## Dmel\CG33012 FXNA-like protease, Drosophila melanogaster [A1Z8X9]

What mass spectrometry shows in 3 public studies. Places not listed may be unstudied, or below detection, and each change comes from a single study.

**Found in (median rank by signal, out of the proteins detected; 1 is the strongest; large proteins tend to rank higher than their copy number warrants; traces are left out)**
  larva: no. 2500 of 5100 (2 studies, 2000 to 3000)
  prepupa: no. 4200 of 6900 (1 study)

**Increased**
  whole third instar Drosophila melanogaster larvae; heterozygous dilp1 mutation vs mtDNA mutator alone: 1.8× (n=4)

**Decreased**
  dissected guts of adult male Drosophila melanogaster; P. entomophila infection (6 h) vs uninfected: quantified only in male uninfected (n=5)
  dissected guts of adult female Drosophila melanogaster; P. entomophila infection (16 h) vs uninfected: quantified only in female uninfected (n=5)